Title: adhC S-(hydroxymethyl)glutathione dehydrogenase in Pseudomonas aeruginosa

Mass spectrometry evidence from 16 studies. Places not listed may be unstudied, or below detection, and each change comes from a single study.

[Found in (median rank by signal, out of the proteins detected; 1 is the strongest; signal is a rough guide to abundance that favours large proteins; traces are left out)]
cultured cells (Pseudomonas aeruginosa with Pseudomonas phage WCHPA-P1) | no. 270 of 3400 (1 study)
cultured cells (Pseudomonas aeruginosa with Pseudomonas phage phiKZ) | no. 280 of 3000 (2 studies, 260 to 310)
pellicle biofilm | no. 350 of 1800 (1 study)
cultured cells | no. 590 of 2800 (12 studies, middle half 450 to 640)
intracellular in epithelial cells (Pseudomonas aeruginosa with Homo sapiens) | no. 1500 of 4200 (1 study)

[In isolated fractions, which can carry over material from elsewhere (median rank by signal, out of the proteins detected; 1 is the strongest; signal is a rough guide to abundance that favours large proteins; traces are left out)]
cultured cells, soluble fraction | no. 430 of 2200 (1 study)

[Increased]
phiKZ infection (5 min) vs uninfected, without Juk — Pseudomonas aeruginosa cells grown in culture — 1.3-fold (n=3)
oxaborole-resistant mutant 5 vs wild type — Pseudomonas aeruginosa cultured in LB medium to early stationary phase — 1.7-fold (n=4)

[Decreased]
nutrient-replete growth vs 48 h nitrogen starvation — Pseudomonas aeruginosa UCBPP-PA14 cells in MOPS minimal medium — 1.6-fold (n=4)

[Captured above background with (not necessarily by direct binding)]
heme probe IW02 vs DMSO — probe-labelled, biotin-enriched proteins from Pseudomonas aeruginosa PAO1 cells — 2.4-fold (n=4)